Title: Ribosomal protein S6 kinase (RPS6KB1), Sus scrofa [A0A4X1STL0]

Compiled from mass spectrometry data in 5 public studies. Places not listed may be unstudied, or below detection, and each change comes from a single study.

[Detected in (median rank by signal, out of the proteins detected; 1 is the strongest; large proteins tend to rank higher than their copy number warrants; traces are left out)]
- pancreas	no. 2600 of 6500 (2 studies, 2500 to 2700)
- pancreatic ductal organoids	no. 4100 of 8300 (1 study)
- lung	no. 3800 of 6100 (1 study)
- liver	no. 3900 of 5600 (1 study)